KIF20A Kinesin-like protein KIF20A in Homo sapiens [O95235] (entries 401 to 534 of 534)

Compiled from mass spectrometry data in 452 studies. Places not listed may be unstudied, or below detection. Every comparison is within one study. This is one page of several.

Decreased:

- induced hepatocytes differentiated from human iPSCs in culture vs human induced pluripotent stem cells; induced hepatocytes vs iPSCs, both control: quantified only in iPSC control (n=5)
- human hiPSC-derived Ngn2-induced neurons vs human hiPSCs; Ngn2-induced neurons (18 days) vs hiPSCs: 8.7× (n=2)
- H9 human embryonic stem cells differentiating into induced neurons by NGN2 induction; day 2 vs day 0 of neuronal differentiation: 1.4× (n=2)
- H9 human embryonic stem cells differentiating into induced neurons by NGN2 induction; day 4 vs day 0 of neuronal differentiation: 2.9× (n=2)
- H9 human embryonic stem cells differentiating into induced neurons by NGN2 induction; day 6 vs day 0 of neuronal differentiation: 2.5× (n=2)
- H9 human embryonic stem cells differentiating into induced neurons by NGN2 induction; day 8 vs day 0 of neuronal differentiation: 3.2× (n=2); this study has 2 more such comparisons
- human iPSC-derived NGN2-induced glial-free excitatory neurons (igNeurons) differentiated from iPSCs; 9 days of differentiation vs undifferentiated iPSCs: quantified only in iPSC day 0 (n=3)
- human iPSC-derived NGN2-induced glial-free excitatory neurons (igNeurons) differentiated from iPSCs; day 40 neurons vs undifferentiated iPSCs: quantified only in iPSC day 0 (n=3)
- human iPSC-derived cells carrying doxycycline-inducible NGN2, cultured feeder-free; day 7 of neuronal induction vs undifferentiated iPSCs: quantified only in iPSC (n=3)
- human iPSC-derived cells carrying doxycycline-inducible NGN2, cultured feeder-free; day 14 of neuronal induction vs undifferentiated iPSCs: 8.8× (n=3)
- human induced pluripotent stem cells differentiated into keratinocytes in culture; day 17 of differentiation vs day 0: 3.8× (n=5)
- human NGN3-inducible iPSC-derived neurons (NGN3m line) differentiated in culture; day 5 vs day 0 of doxycycline-induced NGN3 differentiation: 2.1× (n=3)
- human NGN3-inducible iPSC-derived neurons (NGN3m line) differentiated in culture; day 5 vs day 3 of doxycycline-induced NGN3 differentiation: 2× (n=3)
- human Ff-I01 iPSCs differentiated into hepatocyte-like cells in 2D culture; day 4 of differentiation vs day 0 iPSCs: 4× (n=2)
- human Ff-I01 iPSCs differentiated into hepatocyte-like cells in 2D culture; day 7 of differentiation vs day 0 iPSCs: 2.3× (n=3)
- human Ff-I01 iPSCs differentiated into hepatocyte-like cells in 2D culture; day 9 of differentiation vs day 0 iPSCs: 1.8× (n=3)
- human Ff-I01 iPSCs differentiated into hepatocyte-like cells in 2D culture; day 11 of differentiation vs day 0 iPSCs: 3.4× (n=3); this study has 3 more such comparisons
- human K029A melanoma cells; pitavastatin (24 h) vs DMSO, in BRAF-inhibitor resistant cells: 1.9× (n=3)
- chronically BRAF-inhibitor adapted human K029A melanoma cells; pitavastatin (24 h) vs DMSO, in LacZ-expressing cells: 1.5× (n=3)
- NP-40-soluble proteins of human K562 cells; heat shock (0 h recovery) vs mock shock: 1.5× (n=3)
- immortalized human KM155C25 skeletal muscle satellite cells; differentiation day 1 (24 h) vs proliferating myoblasts (day -1): 2.2× (n=3)
- immortalized human KM155C25 skeletal muscle satellite cells; differentiation day 2 (48 h) vs proliferating myoblasts (day -1): 3.1× (n=3)
- immortalized human KM155C25 skeletal muscle satellite cells; differentiation day 3 (72 h) vs proliferating myoblasts (day -1): 3.1× (n=3)
- immortalized human KM155C25 skeletal muscle satellite cells; differentiation day 4 (96 h) vs proliferating myoblasts (day -1): 2.9× (n=3)
- human LN-229 glioblastoma cells stably expressing shRNA; HOTAIRM1 shRNA knockdown vs non-target shRNA: 1.6× (n=4)
- human LNCaP prostate cancer cells vs human RWPE-1 benign prostate epithelial cells; LNCaP prostate cancer cells vs benign RWPE-1 cells, both in MEM: 1.7× (n=3)
- human LNCaP cells grown in charcoal-stripped serum medium; 10 nM R1881 vs ethanol vehicle: 4.1× (n=3)
- human LNCaP cells; compound T (48 h) vs DMSO: 5.5× (n=3)
- human LUHMES cells differentiated towards neurons in culture; day 15 of differentiation vs day 0, wild type: 14× (n=3)
- human MCF7 breast cancer cells; long-term estrogen-deprived (LTED) cells in their own estrogen-free medium vs parental cells in normal medium: 1.5× (n=3)
- human MCF7 breast cancer cells; long-term estrogen deprivation vs parental regular medium: 1.5× (n=3)
- human MD55A3 melanoma cells; IFNγ (250 U/ml, 48 h) vs untreated: 18× (n=2)
- human MDA-MB-231 breast cancer cells; CD44 siRNA knockdown vs control: 1.4× (n=3)
- human MDA-MB-231 breast cancer cells; palbociclib (7 days) vs DMSO, in serum-containing medium: 2.9× (n=2)
- human MDA-MB-231 breast cancer cells; palbociclib (7 days) vs DMSO, serum-free medium for the last 24 h: 2.5× (n=3)
- human MDA-MB-231 breast cancer cells; WEHI-092 (6 h) vs DMSO: 1.8× (n=5)
- Mel-167 circulating melanoma tumor cell line with doxycycline-inducible CTTN shRNA; doxycycline-induced CTTN knockdown vs uninduced: 3.9× (n=3)
- human MIA PaCa-2 pancreatic cancer cells; JPH203 vs untreated: 2.1× (n=3)
- human MM.1S multiple myeloma cells; palbociclib (24 h) vs DMSO: 2.1× (n=2)
- human MM.1S multiple myeloma cells; YKL-06-102 (24 h) vs DMSO: 1.7× (n=2)
- human MM.1S multiple myeloma cells; E14 (1 µM, 18 h) vs DMSO: 2.3× (n=4)
- human MOLM-14 acute myeloid leukemia cells; crenolanib plus HPI-1 combination vs DMSO control: 1.4× (n=3)
- extracellular vesicles secreted by human MOLM-14 acute myeloid leukemia cells; 100 nM crenolanib vs DMSO control: 2.2× (n=3)
- extracellular vesicles secreted by human MOLM-14 acute myeloid leukemia cells; 10 nM crenolanib plus 50 nM HPI-1 vs DMSO control: 1.7× (n=3)
- human NCI-H1944 lung adenocarcinoma cells; IFN-γ (24 h) vs no IFN-γ, both with negative control siRNA: 1.3× (n=3)
- human NCI-H1944 lung adenocarcinoma cells; IFN-γ (48 h) vs no IFN-γ, both with negative control siRNA: 1.6× (n=3)
- human NCI-H1944 lung adenocarcinoma cells; IFN-γ (24 h) vs no IFN-γ, both with PTP4A1 siRNA: 2× (n=3)
- human NCI-H1944 lung adenocarcinoma cells; IFN-γ (48 h) vs no IFN-γ, both with PTP4A1 siRNA: 2.1× (n=3)
- human OMM2.5 uveal melanoma cells expressing Cas9 with a doxycycline-inducible CDS2 sgRNA; doxycycline-induced CDS2 knockout vs DMSO vehicle: 4× (n=3)
- human OPM2 multiple myeloma cells; 3 nM carfilzomib (16 h) vs DMSO: 1.3× (n=3)
- human PANC-1 pancreatic cancer cells; RMC-7977 (24 h) vs DMSO: 2× (n=3)
- human PANC-1 pancreatic cancer cells; RMC-7977 (168 h) vs DMSO: 2× (n=3)
- human pancreatic ductal adenocarcinoma cells; sotorasib (5 days) vs DMSO: 1.7× (n=3)
- pancreatic cells differentiated in vitro from human embryonic stem cell line HUES8; day 59 duct-like organoids vs day 13 pancreatic progenitors: 2× (n=3)
- human PC3 cells; compound T (48 h) vs DMSO: quantified only in PC3 DMSO (n=3)
- human RC-K8 lymphoma cell clones; ZNF217 knockout vs wild type: 1.4× (n=4)
- human ReNcell neural stem cells differentiated into neurons; day 3 vs day 0 of neuronal induction, 2D culture: 5.4× (n=2)
- human ReNcell neural stem cells differentiated into neurons; day 8 vs day 0 of neuronal induction, 2D culture: 4.3× (n=2)
- human ReNcell neural stem cells differentiated into neurons; day 18 vs day 0 of neuronal induction, 2D culture: 2.5× (n=2)
- human SH-SY5Y neuroblastoma cells; FT671 vs DMSO, undifferentiated: 2.3× (n=3)
- human SW1222 colorectal cancer cells; hypoxia vs normoxia, both at pH 6.4: 1.9× (n=3)
- human SW1222 colorectal cancer cells; acidic pH 6.4 vs pH 7.4, both in hypoxia: 2.4× (n=3)
- human SW620 colorectal adenocarcinoma cells vs human SW480 colorectal adenocarcinoma cells; SW620 vs SW480 cells: 2.1× (n=3)
- intact dorsal forebrain-enriched telencephalic organoids grown from human H9 embryonic stem cells; day 60 vs day 40: 1.3× (n=3)
- human THP-1 cells; Semliki Forest virus infection vs mock: 3.7× (n=4)
- human THP-1 monocytic cells; 40 nM bis-HTE-dd-cGAMP for 18 h vs untreated: 1.6× (n=4)
- human naive pluripotent stem cells differentiated in 2D culture toward trophectoderm; 2% DMSO vs N2B27 medium without DMSO: 1.6×
- human U2OS osteosarcoma cells; Nutlin-3a (24 h) vs DMSO, in parental cells: 4.4× (n=10)
- human U2OS osteosarcoma cells; Nutlin-3a (24 h) vs DMSO, in RFX7 knock-out cells: 5.3× (n=10)
- human VCaP prostate cancer cells after 2 days in hormone-deprived medium; 1 nM R1881 for 28 h vs DMSO: 1.6× (n=3)
- human VL-17A cells (HepG2 derivative overexpressing alcohol dehydrogenase and CYP2E1); 100 mM ethanol for 48 h vs untreated: 2.7× (n=5)
- human WI-38 fibroblast cells; aging vs control: 2.3×

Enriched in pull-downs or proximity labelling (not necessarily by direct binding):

- GFP pull-downs from human cells; full-length MKLP2-GFP pull-down vs GFP alone: 4000× (n=3)
- streptavidin pull-downs of BioID-labelled proteins from human Flp-In T-REx 293 cells; RPAP3 BioID vs EGFP BioID, with FBS: quantified only in RPAP3 FBS (n=3)
- streptavidin pull-downs of BioID-labelled proteins from human Flp-In T-REx 293 cells; UXT BioID vs EGFP BioID, with FBS: quantified only in UXT FBS (n=3)
- anti-HA pull-downs from formaldehyde-crosslinked human HAP1 cells; SRBD1-HA pull-down vs parental cells without HA tag: 2.5× (n=4)
- GFP-Trap pull-downs from human HEK-293 T-REx Flp-In cells; GFP-METTL9 pull-down vs GFP alone: quantified only in GFP-METTL9 (n=3)
- anti-GFP chromatin pull-downs from human HEK293T cells with doxycycline-induced GFP-tagged protein; ZBTB7A-GFP pull-down vs GFP alone: quantified only in ZBTB7A-GFP (n=2)
- streptavidin pull-downs from human 293T cells expressing TurboID; TurboID-FOXD1 pull-down vs TurboID alone: 13× (n=3)
- anti-HA pull-downs from FBXO31-knockout human HEK293T cells expressing HA-FBXO31(ΔF-box, D334N) vs FBXO31-knockout human HEK293T cells without HA-tagged bait, anti-HA pull-downs; HA-FBXO31(ΔF-box, D334N) pull-down vs no-bait control, untreated cells: 8× (n=3)
- centrosome-bait immunoprecipitates from iPSC-derived human neural stem cells (day 15); CDK5RAP2 pull-down vs no-antibody control, DMSO-treated: quantified only in CDK5RAP2 DMSO (n=4)
- centrosome-bait immunoprecipitates from iPSC-derived human neural stem cells (day 15); CDK5RAP2 pull-down vs no-antibody control, both nocodazole-treated: quantified only in CDK5RAP2 nocodazole (n=4)
- RNA-binding protein pull-downs from human Jurkat T cells co-incubated with EVs from RBE cells; EV RNA-tagged pull-down vs control, 1 h co-incubation: 2.9× (n=3)
- ChIP pull-downs of crosslinked chromatin from human Jurkat cells; MYB ChIP vs IgG ChIP, both DMSO-treated: 2.5× (n=4)
- human NCI-H69 small cell lung cancer cells; EZH2 ProtA-TurboID vs IgG control, after DMSO: 2.5× (n=3)
- EdU-labelled nascent chromatin captured by iPOC from human U2OS cells; EdU-labelled nascent chromatin capture vs no-EdU control: 8.8× (n=6)
- anti-telomere-factor ChIP pull-downs of crosslinked chromatin from human U2OS cells; TRF2 ChIP vs IgG ChIP: 3× (n=4)
- anti-telomere-factor ChIP pull-downs of crosslinked chromatin from human U2OS cells; ZBTB48 ChIP vs IgG ChIP: 2.9× (n=4)
- streptavidin pull-downs from human U2OS Flp-In T-REx cells expressing TurboID fusions, induced with tetracycline for 24 h; TurboID-Δ40p53α pull-down vs TurboID alone: 4.9× (n=3)
- streptavidin pull-downs after antibody-targeted ProtA-Turbo biotinylation in human U937 cells; H3K9me3-targeted ProtA-Turbo vs IgG-targeted control: 21× (n=3)

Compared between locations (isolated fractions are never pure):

- Homo sapiens cultured cells; nucleus vs cytoplasm in mock-infected cells: 73× higher (n=4)
- Homo sapiens; foreskin fibroblasts vs HS980 embryonic stem cells: 1.6× lower (n=3)
- Homo sapiens HEK293F cells; nuclear fraction vs cytoplasmic fraction: 8.1× higher (n=4)
- human HEK293T cells expressing cleavable epitope-tagged REEP5; microsomes vs cell lysate: 1.6× lower (n=3)
- Homo sapiens; HepG2 cells vs PH5CH hepatocytes: 3.6× lower (n=3)
- Homo sapiens; HLE cells vs PH5CH hepatocytes: 1.6× higher (n=3)
- Homo sapiens; HT-29 cells vs iPSCs: 1.9× lower (n=3)
- extracellular vesicles from conditioned medium of human Jurkat cells; 30,000 g pellet vs 10,000 g pellet: 1.7× lower (n=3)
- extracellular vesicles from conditioned medium of human Jurkat cells; 100,000 g pellet vs 10,000 g pellet: 3.6× lower (n=3)
- Homo sapiens; KURAMOCHI vs OVSAHO cells: 3.1× lower (n=6)
- human neural stem cells; nucleus vs whole cell input: 3.7× higher (n=4)
- human neural stem cells; nucleus vs cytosol: 18× higher (n=4)
- Homo sapiens; RKO cells vs iPSCs: 2.5× lower (n=3)

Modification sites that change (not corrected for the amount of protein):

- K770 acetylation (O95235): human HAP1 cells; HDAC3 knockout with catalytically inactive HDAC3 vs wild type: 1.4× higher (n=3)
- S433 phosphorylation (O95235): human BT-474 cells; 10% serum (10 min) vs untreated: 2.3× higher (n=4)
- S528 phosphorylation (O95235): human OVCAR5 ovarian cancer cells; cisplatin for 24 h vs untreated, V5-CT45 cells: 3× higher (n=4)
- S528 phosphorylation (O95235): human retinal pigment epithelial cells; USP7 inhibitor (2 h) vs untreated: 1.5× higher (n=3)
- S528 phosphorylation (O95235): human retinal pigment epithelial cells; USP7 inhibitor (4 h) vs untreated: 1.9× higher (n=2)
- S528 phosphorylation (O95235): human retinal pigment epithelial cells; okadaic acid vs untreated: 2.2× higher (n=3)
- S532 phosphorylation (O95235): human 5637 bladder cancer cells; hypoxia and glucose deprivation vs normoxia and glucose-replete: 3.3× lower (n=3)
- S532 phosphorylation (O95235): human Jurkat T cells; activation for 6 h vs unstimulated: 2.4× higher (n=3)
- S532 phosphorylation (O95235): human OE19 oesophageal adenocarcinoma cells; lapatinib (24 h) vs DMSO: 2.3× higher (n=3)
- S532 phosphorylation (O95235): human OVCAR5 ovarian cancer cells; cisplatin for 24 h vs untreated, V5 control cells: 1.9× lower (n=4)
- S532 phosphorylation (O95235): human PANC-1 pancreatic carcinoma cells; vvDD-IL2 vaccinia virus infection vs mock: 1.5× lower (n=4)
- S532 phosphorylation (O95235): human RPE1 epithelial cells; DYRK1B-SFB overexpression (doxycycline, 36 h) vs DYRK1B control line: 3.6× lower (n=2)
- S532 phosphorylation (O95235): human RPE-1 retinal pigment epithelial cells; DYRK1A(WT)-SFB overexpression vs parental: 2.2× lower (n=4)
- S532 phosphorylation (O95235): human RPE-1 retinal pigment epithelial cells; kinase-dead DYRK1A(K188R)-SFB vs wild-type DYRK1A-SFB overexpression: 2.3× higher (n=4)
- S532 phosphorylation (O95235): human pluripotent stem cells differentiating into cerebral organoids; 4 days vs 0 min of differentiation: 1.3× lower (n=4)
- S532 phosphorylation (O95235): human SW-480 colorectal adenocarcinoma cells; LB-100 (4 µM, 12 h) vs untreated: 1.5× higher (n=4)
- S685 phosphorylation (O95235): human OVCAR5 ovarian cancer cells; cisplatin for 24 h vs untreated, V5 control cells: quantified only in V5 untreated (n=4)
- S7 and/or S14 and/or S21 phosphorylation (O95235): human OVCAR5 ovarian cancer cells; cisplatin for 24 h vs untreated, V5 control cells: 3× higher (n=4)
- S722 phosphorylation (O95235): human BL-2 Burkitt lymphoma cells; 30 min anti-IgM stimulation vs unstimulated, both with DMSO solvent: 2.7× higher (n=2)
- S825 phosphorylation (O95235): human 59M ovarian cancer cells; CT45 siRNA vs control siRNA, carboplatin: 2.1× lower (n=4)
- S825 phosphorylation (O95235): human BL-2 Burkitt lymphoma cells; 30 min anti-IgM stimulation vs unstimulated, both with DMSO solvent: 3.1× lower (n=2)
- S825 phosphorylation (O95235): human PANC-1 pancreatic carcinoma cells; vvDD-IL2 vaccinia virus infection vs mock: 2.5× lower (n=4)
- S825 phosphorylation (O95235): human pancreatic ductal adenocarcinoma cells; copanlisib (24 h) vs vehicle control (24 h): 1.8× lower (n=3)
- S825 phosphorylation (O95235): human pancreatic ductal adenocarcinoma cells; copanlisib plus subasumstat (24 h) vs vehicle control (24 h): 1.6× lower (n=3)
- S825 phosphorylation (O95235): human RPE1 epithelial cells; DYRK1B-SFB overexpression (doxycycline, 36 h) vs DYRK1B control line: 1.4× higher (n=2)
- S825 phosphorylation (O95235): human RPE-1 retinal pigment epithelial cells; DYRK1A(WT)-SFB overexpression vs parental: 2.9× lower (n=4)
- S825 phosphorylation (O95235): human RPE-1 retinal pigment epithelial cells; kinase-dead DYRK1A(K188R)-SFB vs wild-type DYRK1A-SFB overexpression: 3.3× higher (n=4)
- S825 phosphorylation (O95235): human SW-480 colorectal adenocarcinoma cells; LB-100 (4 µM, 12 h) vs untreated: 2.2× higher (n=4)
- S867 phosphorylation (O95235): human MIA PaCa-2 pancreatic cancer cells; MRTX1257 (24 h) vs DMSO: 1.6× lower (n=4)
- S867 phosphorylation (O95235): human OVCAR5 ovarian cancer cells; cisplatin for 24 h vs untreated, V5-CT45 cells: quantified only in CT45 cisplatin 24h (n=4)
- S878 phosphorylation (O95235): human BL-2 Burkitt lymphoma cells; 30 min anti-IgM stimulation vs unstimulated, both with DMSO solvent: 1.5× lower (n=2)